# PI 38:7

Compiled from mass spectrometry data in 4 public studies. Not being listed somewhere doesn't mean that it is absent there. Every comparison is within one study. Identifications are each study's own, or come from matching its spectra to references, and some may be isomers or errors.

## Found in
- BT-549 cells (Homo sapiens) — 1 study
- liver (Mus musculus) — 1 study
- skeletal muscle (Mus musculus) — 1 study
- testis (Mus musculus) — 1 study
- CH12 cells (Mus musculus) — 1 study
- cerebral cortex (Mus musculus) — 1 study

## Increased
- eleostearic acid (25 µM, 8 h) vs vehicle, both with non-targeting siRNA [human BT-549 breast cancer cells]: 32× (n=3)
- eleostearic acid (25 µM, 8 h) vs vehicle, both with ACSL1 siRNA [human BT-549 breast cancer cells]: 30× (n=3)
- Fads2 knockout vs wild type [liver of 8-10 week old male C57BL/6J mice]: 2.2× (n=3)

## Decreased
- Fads2 knockout vs wild type [testis of 8-10 week old male C57BL/6J mice]: 2× (n=3)